Homo sapiens Transcription factor TFIIIB component B'' homolog (BDP1) [A6H8Y1]

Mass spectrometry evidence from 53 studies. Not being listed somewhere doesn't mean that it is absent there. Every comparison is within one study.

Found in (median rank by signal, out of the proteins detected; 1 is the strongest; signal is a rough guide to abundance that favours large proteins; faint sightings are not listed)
PEO1 cells  rank 150 of 6300 (1 study)
OV231 cells  rank 1200 of 7200 (1 study)
OVCAR-3 cells  rank 1500 of 7300 (1 study)
skeletal muscle  rank 1600 of 5100 (1 study)
transplanted colon organoids  rank 1600 of 4700 (1 study)
hCMEC/D3 cells  rank 1600 of 3200 (1 study)
cancer cell lines  rank 2600 of 7300 (1 study)
colorectal tumor  rank 3200 of 10000 (1 study)
Ewing sarcoma cells  rank 2900 of 7300 (1 study)
OV81.2 cells  rank 3000 of 7200 (1 study)
KBM-7 cells  rank 3100 of 7500 (1 study)
UM-UC-3 cells  rank 2800 of 5200 (1 study)
NCI-H929 cells  rank 4000 of 8500 (1 study)
Panc 10.05 cells  rank 3300 of 5500 (1 study)
HEK293 cells  rank 4300 of 9000 (2 studies, 2000 to 6600)
RC-K8 cells  rank 4000 of 7800 (1 study)
K562 cells  rank 4300 of 8100 (3 studies, 3700 to 4600)
HEK293T cells  rank 4200 of 7600 (3 studies, 1700 to 4700)
MCF7 cells  rank 4600 of 8900 (1 study)
22Rv1 cells  rank 4200 of 7300 (1 study)
T-ALL cells  rank 4200 of 7500 (1 study)
MFM223 and MDA-MB-231 cells  rank 4100 of 6900 (1 study)
JJN-3 cells  rank 4500 of 8400 (1 study)
NALM-6 cells  rank 4500 of 8100 (1 study)
LNCaP AI cells  rank 4200 of 6700 (1 study)
MD55A3 cells  rank 4500 of 7700 (1 study)
MIA PaCa-2 cells  rank 4000 of 6100 (1 study)
U2OS cells  rank 3900 of 5700 (2 studies, 3200 to 4600)
blastocyst  rank 4000 of 5800 (1 study)
mesenchymal stem cells  rank 4500 of 6800 (1 study)
D283 Med cells  rank 5400 of 9600 (1 study)
MDA-MB-468 cells  rank 5800 of 11000 (1 study)
HCT116 cells  rank 4600 of 6700 (1 study)
colon organoids  rank 4900 of 7400 (1 study)
Flp-In T-REx 293 cells  rank 5500 of 8300 (1 study)
1321N1 cells  rank 7400 of 11000 (1 study)
SK-MEL-28 cells  rank 7500 of 11000 (1 study)

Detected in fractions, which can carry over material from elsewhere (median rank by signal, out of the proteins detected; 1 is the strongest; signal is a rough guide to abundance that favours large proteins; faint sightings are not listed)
Huh7 cells, nucleus  rank 1200 of 4200 (1 study)

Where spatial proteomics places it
high-density nucleosol, including ribosome  HCC827 cells, MCF7 cells, NCI-H322 cells, U251 cells
nucleus  NCI-H1975 cells, NCI-H2009 cells, NCI-H727 cells, HEK293 cells

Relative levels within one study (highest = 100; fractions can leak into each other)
COG-LL-394h cells 100, SEM cells 77, MHH-CALL-3 cells 77, COG-LL-319h cells 76, down to BE-13 cells 45

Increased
primary B cells isolated from human peripheral blood and cultured; EBV infection (2 days) vs uninfected: 1.3× (n=3)
human HCT116 cells with auxin-inducible degron-tagged UPF1; auxin-induced UPF1 depletion (12 h) vs DMSO: 1.6× (n=3)
human HCT116 cells with auxin-inducible degron-tagged UPF1; auxin-induced UPF1 depletion (15 h) vs DMSO: 1.6× (n=5)
human HCT116 cells with auxin-inducible degron-tagged UPF1; auxin-induced UPF1 depletion (18 h) vs DMSO: 1.6× (n=5)
human HFFF-TERT fibroblasts; MG132 (from 2 h after infection) vs no MG132, in vaccinia virus infection at 12 h: 2.1× (n=3)
human OV231 ovarian cancer cells; wheldone (1 µM, 24 h) vs DMSO: 1.7× (n=3)

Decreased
human HCC827 lung adenocarcinoma cells; gefitinib-resistant HCC827/GR vs parental HCC827: quantified only in HCC827 parental (n=3)
human HEK293T cells; chronic heat stress 39 °C for 4 days vs 37 °C, wild type: 1.6× (n=3)
human iPSC-derived cells carrying doxycycline-inducible NGN2, cultured feeder-free; day 7 of neuronal induction vs undifferentiated iPSCs: 2.1× (n=3)
human PaTu-8988T pancreatic cancer cells; 5 uM brequinar (24 h) vs DMSO: 1.4× (n=3)
human PC3 cells; compound T (48 h) vs DMSO: 1.8× (n=3)

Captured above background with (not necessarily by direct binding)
streptavidin BioID pull-downs from human HEK293 T-REx Flp-In cells; BirA*-FTO pull-down vs NLS-BirA*: 2.2× (n=4)
anti-IGF2BP3 or control IgG immunoprecipitates from human HCT116 cells; anti-IGF2BP3 pull-down with RNase wash vs control IgG, DMSO vehicle: quantified only in IGF2BP3 DMSO RNase (n=3)

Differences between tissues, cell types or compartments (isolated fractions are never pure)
Homo sapiens CD4+ T cells; nucleus vs cytosol, resting cells: 6.5× higher (n=3)

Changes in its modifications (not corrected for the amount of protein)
S100 phosphorylation (A6H8Y1): human BL-2 Burkitt lymphoma cells; 30 min anti-IgM stimulation vs unstimulated, both with DMSO solvent: 2.2× higher (n=2)
S100 phosphorylation (A6H8Y1): human BT-474 cells; 10% serum (10 min) vs untreated: 24× higher (n=4)
S100 phosphorylation (A6H8Y1): human D425 medulloblastoma cells; bFGF (50 ng/ml, 5 min) vs PBS, both with DMSO pretreatment: 1.6× higher (n=3)
S100 phosphorylation (A6H8Y1): human D425 medulloblastoma cells; bFGF (50 ng/ml, 5 min) vs PBS, both with Prostetin pretreatment: 1.5× higher (n=3)
S100 phosphorylation (A6H8Y1): human DLD-1 cells; 10% serum (10 min) vs untreated: 4.6× higher (n=4)
S100 phosphorylation (A6H8Y1): human HepG2 cells; 10% serum (10 min) vs untreated: 9.3× higher (n=4)
S100 phosphorylation (A6H8Y1): human ML-1 cells; 10% serum (10 min) vs untreated: 2.9× higher (n=4)
S103 phosphorylation (A6H8Y1): human PANC-1 pancreatic carcinoma cells; vvDD-IL2 vaccinia virus infection vs mock: 2.5× higher (n=4)
S1403 phosphorylation (A6H8Y1): human BT-474 cells; 10% serum (10 min) vs untreated: 16× lower (n=4)
S1524 phosphorylation (A6H8Y1): human PANC-1 pancreatic carcinoma cells; vvDD-IL2 vaccinia virus infection vs mock: 1.5× higher (n=4)
S2044 phosphorylation (A6H8Y1): human BL-2 Burkitt lymphoma cells; 30 min anti-IgM stimulation vs unstimulated, both with DMSO solvent: 1.7× higher (n=2)
S2044 phosphorylation (A6H8Y1): human BT-474 cells; 10% serum (10 min) vs untreated: 3.3× higher (n=4)
S2044 phosphorylation (A6H8Y1): human DLD-1 cells; 10% serum (10 min) vs untreated: 5.5× higher (n=4)
S2044 phosphorylation (A6H8Y1): human ML-1 cells; 10% serum (10 min) vs untreated: 4.1× higher (n=4)
S2227 phosphorylation (A6H8Y1): human 5637 bladder cancer cells; hypoxia and glucose deprivation vs normoxia and glucose-replete: 1.8× lower (n=3)
S2227 phosphorylation (A6H8Y1): human OVCAR5 ovarian cancer cells; cisplatin for 24 h vs untreated, V5-CT45 cells: 2.8× lower (n=4)
S2471 phosphorylation (A6H8Y1): human BT-474 cells; 10% serum (10 min) vs untreated: 2.9× lower (n=4)
S2471 phosphorylation (A6H8Y1): human ML-1 cells; 10% serum (10 min) vs untreated: 4.6× lower (n=4)
S2471 phosphorylation (A6H8Y1): human PANC-1 pancreatic carcinoma cells; vvDD-IL2 vaccinia virus infection vs mock: 1.6× higher (n=4)
S426 phosphorylation (A6H8Y1): human PANC-1 pancreatic carcinoma cells; vvDD-IL2 vaccinia virus infection vs mock: 1.5× higher (n=4)
S586 phosphorylation (A6H8Y1): human cardiac myocytes (HCM) in culture; 10% serum (10 min) vs untreated: 32× lower (n=4)